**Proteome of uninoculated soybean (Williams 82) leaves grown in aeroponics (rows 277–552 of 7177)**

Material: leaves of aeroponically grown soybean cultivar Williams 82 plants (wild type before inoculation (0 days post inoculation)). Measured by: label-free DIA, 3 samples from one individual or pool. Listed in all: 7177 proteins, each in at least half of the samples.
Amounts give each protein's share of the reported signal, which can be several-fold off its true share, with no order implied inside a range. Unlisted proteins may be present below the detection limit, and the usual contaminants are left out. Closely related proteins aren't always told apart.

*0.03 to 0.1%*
Calreticulin (A0A0R0EJA3); ACT domain-containing protein ACR (A0A0R0FTU5); Purple acid phosphatase (A0A0R0GPB1); ADP-ribosylation factor (A0A0R0HMR0); Malate dehydrogenase (A0A0R0HW29); RNA helicase (A0A0R0JKX7); ATP synthase subunit gamma (A0A0R0JPJ7); Acyl carrier protein (A0A0R0JYM4); Biotin carboxylase (accC-2); NADP-dependent glyceraldehyde-3-phosphate dehydrogenase (ALDH11A1); Aldehyde dehydrogenase domain-containing protein (ALDH2B4); allene-oxide cyclase (AOC3); 60S ribosomal protein L37a (C6SW37); 30S ribosomal protein S13, chloroplastic (C6T1G9); Ribosome-recycling factor, chloroplastic (C6TCH7); 40S ribosomal protein S30 (C6TEP1); malate dehydrogenase (C6TGD9); Chlorophyll a-b binding protein, chloroplastic (C6TKB2).
Calmodulin-2 (CAM-2); Cell division cycle protein 48 homolog (CDC48); Chalcone--flavanone isomerase 1A (CHI1A); Magnesium-chelatase subunit ChlI, chloroplastic (CHLI); NADP-dependent oxidoreductase domain-containing protein (CHR2); Peptidyl-prolyl cis-trans isomerase (CYP14); EF1Bgamma class glutathione S-transferase (EF1BGAMMA3); Elongation factor G-1, chloroplastic (fusA1); 14-3-3-like protein D (GF14D); Dirigent protein (GLYMA_01G127200); EF-hand domain-containing protein (GLYMA_01G211700); Peptidase metallopeptidase domain-containing protein (GLYMA_02G215700); Arginase (GLYMA_03G028000); PsbP C-terminal domain-containing protein (GLYMA_03G123100); glutamate synthase (ferredoxin) (GLYMA_03G128300); Tonoplast intrinsic protein (GLYMA_03G185900); 14-3-3 domain-containing protein (GLYMA_04G092600); RRM domain-containing protein (GLYMA_04G190100).
Translation elongation factor EF1B beta/delta subunit guanine nucleotide exchange domain-containing protein (GLYMA_04G195100); Large ribosomal subunit protein uL6 alpha-beta domain-containing protein (GLYMA_04G226500); aminobutyraldehyde dehydrogenase (GLYMA_05G033500); RRM domain-containing protein (GLYMA_05G043200); PDZ domain-containing protein (GLYMA_05G166800); V-type proton ATPase subunit E (GLYMA_05G213800); 40S ribosomal protein S25 (GLYMA_06G011000); Proteasome subunit beta (GLYMA_06G078500); 14-3-3 domain-containing protein (GLYMA_06G094400); Thylakoid lumenal 17.4 kDa protein, chloroplastic (GLYMA_06G131300); Purple acid phosphatase (GLYMA_06G170300); Ribosomal protein L30 ferredoxin-like fold domain-containing protein (GLYMA_07G020000); Germin-like protein (GLYMA_07G038500); caffeoyl-CoA O-methyltransferase (GLYMA_07G214700); Puromycin-sensitive aminopeptidase (GLYMA_08G015900); Plectin/eS10 N-terminal domain-containing protein (GLYMA_08G017500); Lactoylglutathione lyase (GLYMA_08G035400); Malate dehydrogenase (GLYMA_08G063800).
Phospholipase D (GLYMA_08G211700); V-type proton ATPase catalytic subunit A (GLYMA_08G224400); Uncharacterized protein (GLYMA_08G341600); S1 motif domain-containing protein (GLYMA_09G031800); Uncharacterized protein (GLYMA_09G240600); Peptidyl-prolyl cis-trans isomerase (GLYMA_10G139500); Dirigent protein (GLYMA_11G150300); Bifunctional inhibitor/plant lipid transfer protein/seed storage helical domain-containing protein (GLYMA_11G251100); hydroxymethylbilane synthase (GLYMA_12G021100); Thioredoxin domain-containing protein (GLYMA_12G223400); Translation elongation factor EF1B beta/delta subunit guanine nucleotide exchange domain-containing protein (GLYMA_13G073200); Adenosine kinase (GLYMA_13G144800); Tyrosinase copper-binding domain-containing protein (GLYMA_13G183200); Ketol-acid reductoisomerase (GLYMA_13G291300); plastoquinol--plastocyanin reductase (GLYMA_13G302900); Photosystem I reaction center subunit VI (GLYMA_13G357300); 30S ribosomal protein S9, chloroplastic (GLYMA_14G078100); Cysteine proteinase (GLYMA_14G085600).
Cysteine proteinase (GLYMA_14G085800); H15 domain-containing protein (GLYMA_14G215200); Enoyl reductase (ER) domain-containing protein (GLYMA_14G221200); peptidylprolyl isomerase (GLYMA_15G056800); Large ribosomal subunit protein uL18 C-terminal eukaryotes domain-containing protein (GLYMA_16G028800); Glutamate decarboxylase (GLYMA_16G218500); Bet v I/Major latex protein domain-containing protein (GLYMA_17G030100); S-adenosylmethionine synthase (GLYMA_17G039100); Germin-like protein (GLYMA_17G049800); Phytocyanin domain-containing protein (GLYMA_17G113100); Chloroplast RNA binding protein (GLYMA_17G125700); Uncharacterized protein (GLYMA_18G299700); PDZ domain-containing protein (GLYMA_19G007800); Large ribosomal subunit protein uL15/eL18 domain-containing protein (GLYMA_19G211800); Cysteine synthase (GLYMA_19G242300); DUF3700 domain-containing protein (GLYMA_20G150900); 40S ribosomal protein S18 (GLYMA_20G167600); 60S ribosomal protein L3 (GLYMA_20G168100).
Glutamate-1-semialdehyde 2,1-aminomutase, chloroplastic (GSA1); In2-1 protein (GSTL5); glutathione transferase (GSTU3); glutathione transferase (GSTU30); HSP90-1 (HSP90-1); PsbP C-terminal domain-containing protein (I1JSR3); Glyceraldehyde-3-phosphate dehydrogenase (I1KC65); Ribosomal protein (I1L5L1); Thaumatin-like protein (I1L925); Isocitrate dehydrogenase [NADP] (IDH1); Isoflavone reductase homolog 2 (IFR2); Putative Kunitz trypsin protease inhibitor (KTI-3); Late-embryogenesis abundant protein 1 (LEA-1); acetyl-CoA C-acyltransferase (LOC100170734); NAD(P)H dehydrogenase (quinone) (LOC100305601); 60S ribosomal protein L11 (LOC100305912); Ferredoxin thioredoxin reductase alpha chain domain-containing protein (LOC100305930); Phosphoglycolate phosphatase (LOC100305976).
Uncharacterized protein (LOC100306026); Bifunctional inhibitor/plant lipid transfer protein/seed storage helical domain-containing protein (LOC100306409); WBb98N11.9 protein (LOC100306609); 60S ribosomal protein L23 (LOC100306699); Serine hydroxymethyltransferase (LOC100499635); 40S ribosomal protein S14 (LOC100499665); 40S ribosomal protein S7 (LOC100499757); Phytocyanin domain-containing protein (LOC100499869); Small ribosomal subunit protein uS10 domain-containing protein (LOC100499912); 60S ribosomal protein L34 (LOC100499931); Ribosomal protein L13a (LOC100499978); 60S ribosomal protein L27 (LOC100527246); 40S ribosomal protein S19 (LOC100527647); Stress-response A/B barrel domain-containing protein (LOC100527770); glucan endo-1,3-beta-D-glucosidase (LOC100775292); glucan endo-1,3-beta-D-glucosidase (LOC100776357); adenine phosphoribosyltransferase (LOC100777103); 60S acidic ribosomal protein P0 (LOC100777482).
Photosystem II repair protein PSB27-H1, chloroplastic (LOC100777979); TPM domain-containing protein (LOC100778682); Expansin-like B1 (LOC100778963); hydroxymethylbilane synthase (LOC100779132); Plastid lipid-associated protein/fibrillin conserved domain-containing protein (LOC100779837); KOW domain-containing protein (LOC100779956); Importin subunit alpha (LOC100780020); FAS1 domain-containing protein (LOC100780407); Pyruvate dehydrogenase E1 component subunit alpha (LOC100781250); Citrate synthase (LOC100781418); Isopropylmalate dehydrogenase-like domain-containing protein (LOC100781465); Uncharacterized protein (LOC100782753); Glyceraldehyde-3-phosphate dehydrogenase (LOC100783902); L-ascorbate peroxidase (LOC100784258); Tubulin alpha chain (LOC100784487); Peptidase A1 domain-containing protein (LOC100784561); UDP-arabinopyranose mutase (LOC100784882); Histidine kinase/HSP90-like ATPase domain-containing protein (LOC100785017).
Superoxide dismutase (LOC100785490); NADPH-protochlorophyllide oxidoreductase (LOC100785637); Large ribosomal subunit protein uL18 C-terminal eukaryotes domain-containing protein (LOC100785668); 1,4-alpha-glucan branching enzyme (LOC100785968); Isocitrate dehydrogenase (LOC100786103); Sedoheptulose-1,7-bisphosphatase, chloroplastic (LOC100786122); Diaminopimelate decarboxylase (LOC100786832); Adenosylhomocysteinase (LOC100787210); Cytosol aminopeptidase domain-containing protein (LOC100787686); MPN domain-containing protein (LOC100787992); Rhodanese domain-containing protein (LOC100788147); Acetohydroxy-acid reductoisomerase (LOC100789879); ADP/ATP translocase (LOC100789942); Uncharacterized protein (LOC100790098); UTP--glucose-1-phosphate uridylyltransferase (LOC100790112); Proteasome subunit alpha type (LOC100790481); Enoyl reductase (ER) domain-containing protein (LOC100790762); Oligomycin sensitivity conferral protein (LOC100790990).
Fructose-bisphosphate aldolase (LOC100792394); Maintenance of Photosystem II under High light 2 C-terminal domain-containing protein (LOC100794397); 40S ribosomal protein S8 (LOC100794937); Peptidase C14 caspase domain-containing protein (LOC100795043); Enoyl reductase (ER) domain-containing protein (LOC100795575); ATP citrate synthase (LOC100795745); Phytocyanin domain-containing protein (LOC100795901); Clp R domain-containing protein (LOC100796195); Elongation factor Ts, mitochondrial (LOC100797166); UDP-glucose 6-dehydrogenase (LOC100799142); Peroxidase (LOC100799162); Dienelactone hydrolase domain-containing protein (LOC100799250); Cell division cycle protein 48 homolog (LOC100799580); Large ribosomal subunit protein uL5c (LOC100800193); Uroporphyrinogen decarboxylase (LOC100800753); NAD(P)-binding domain-containing protein (LOC100801140); Large ribosomal subunit protein uL6 alpha-beta domain-containing protein (LOC100801236); LL-diaminopimelate aminotransferase (LOC100801405).
NADP-dependent oxidoreductase domain-containing protein (LOC100801791); Uncharacterized protein (LOC100802347); Uncharacterized protein (LOC100802449); phosphoglucomutase (alpha-D-glucose-1,6-bisphosphate-dependent) (LOC100802730); Plasma membrane ATPase (LOC100802859); Plastid lipid-associated protein/fibrillin conserved domain-containing protein (LOC100803742); Nodulin-related protein 1 (LOC100804187); cinnamyl-alcohol dehydrogenase (LOC100804892); Photosystem II stability/assembly factor (LOC100805606); CRAL-TRIO domain-containing protein (LOC100806382); NAD-dependent epimerase/dehydratase domain-containing protein (LOC100806498); Photosystem II 22 kDa protein, chloroplastic (LOC100807355); Pyruvate kinase (LOC100807615); Carboxypeptidase (LOC100808412); Alpha-glucosidase (LOC100808526); Small ribosomal subunit protein eS1 (LOC100808747); Lumazine-binding domain-containing protein (LOC100809163); Haloacid dehalogenase-like hydrolase domain-containing protein (LOC100810469).
glycerophosphodiester phosphodiesterase (LOC100811399); Mitochondrial-processing peptidase subunit beta, mitochondrial (LOC100811552); fructokinase (LOC100814192); aminocyclopropanecarboxylate oxidase (LOC100814810); Small ribosomal subunit protein uS7 domain-containing protein (LOC100815850); Pyruvate dehydrogenase E1 component subunit beta (LOC100817577); 26S proteasome non-ATPase regulatory subunit 1 homolog (LOC100817941); ATP synthase delta chain, chloroplastic (LOC100819224); D-3-phosphoglycerate dehydrogenase (LOC100819264); RRM domain-containing protein (LOC100820203); Aspartate aminotransferase (LOC547792); Cysteine synthase (OAS-TL7); Putative NADH-dependent hydroxypyruvate reductase (P42-1); Large ribosomal subunit protein uL16c (rpl16); Small ribosomal subunit protein uS15 (RPS13); Small ribosomal subunit protein uS4c (rps4); Actin-3 (SAC3); Elongation factor 1-alpha (TEFS1).

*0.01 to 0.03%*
60S ribosomal protein L21 (A0A0R4J309); Photosystem I reaction center subunit V, chloroplastic (C6SVU4); Oxygen-dependent coproporphyrinogen-III oxidase, chloroplastic (CPX); aspartate-semialdehyde dehydrogenase (GLYMA_05G240700); monodehydroascorbate reductase (NADH) (GLYMA_10G067500); phosphoenolpyruvate carboxylase (GLYMA_10G205500); Thioredoxin domain-containing protein (GLYMA_12G151400); Peroxiredoxin Q, chloroplastic (GLYMA_13G113200); Small ribosomal subunit protein uS17c (GLYMA_13G357200); Ribulose bisphosphate carboxylase/oxygenase activase, chloroplastic (GLYMA_14G067000); 50S ribosomal protein L10, chloroplastic (GLYMA_17G075900); Aldehyde dehydrogenase domain-containing protein (GLYMA_17G091000); Elongation factor P (GLYMA_18G213900); Protein disulfide-isomerase (Gm); Ribosomal protein eL8/eL30/eS12/Gadd45 domain-containing protein (I1JB54); ATP-dependent Clp protease proteolytic subunit (I1JBF6); Proteasome subunit beta (I1JXI9); inositol-3-phosphate synthase (I1KT50).
Proteasome subunit beta (I1KXF0); Tubulin beta chain (I1LDR2); Phosphoribulokinase/uridine kinase domain-containing protein (I1M5N7); Isoflavone reductase (IFR4); 60S ribosomal protein L31 (LOC100305583); Band 7 domain-containing protein (LOC100306559); Eukaryotic translation initiation factor 5A (LOC100499632); Remorin (LOC100499700); Ribosomal eL28/Mak16 domain-containing protein (LOC100499921); Bet v I/Major latex protein domain-containing protein (LOC100499973); 60S ribosomal protein L18a (LOC100500108); 40S ribosomal protein S16 (LOC100527911); NAD(P)-binding domain-containing protein (LOC100775641); 26S proteasome non-ATPase regulatory subunit 2 homolog (LOC100777078); RRM domain-containing protein (LOC100777821); Violaxanthin de-epoxidase 2 (LOC100778118); Peptidase M16C associated domain-containing protein (LOC100778773); Subtilisin-like protease (LOC100781249).
NADP-dependent oxidoreductase domain-containing protein (LOC100781297); Peptidase M24 domain-containing protein (LOC100781302); isopentenyl-diphosphate Delta-isomerase (LOC100783078); S-formylglutathione hydrolase (LOC100786814); 3-hydroxyacyl-[acyl-carrier-protein] dehydratase (LOC100790839); Rubisco accumulation factor 1 C-terminal domain-containing protein (LOC100793519); 60S ribosomal protein L36 (LOC100795507); inorganic diphosphatase (LOC100798544); Uncharacterized protein (LOC100802040); Clp R domain-containing protein (LOC100802336); Large ribosomal subunit protein uL3c (LOC100802392); Peptidase A1 domain-containing protein (LOC100805846); formate--tetrahydrofolate ligase (LOC100806844); Sialate O-acetylesterase domain-containing protein (LOC100808248); Large ribosomal subunit protein eL14 domain-containing protein (LOC100808592); Enoyl reductase (ER) domain-containing protein (LOC100810816); S1 motif domain-containing protein (LOC100812847); Obg-like ATPase 1 (LOC100813501).
Uncharacterized protein (LOC100815773); Chaperonin CPN60-2, mitochondrial (LOC100818544); Aminotransferase class I/classII domain-containing protein (LOC100818968); acetyl-CoA C-acyltransferase (LOC547735); Cytochrome b6-f complex subunit 4 (petD); Small ribosomal subunit protein uS8c (rps8).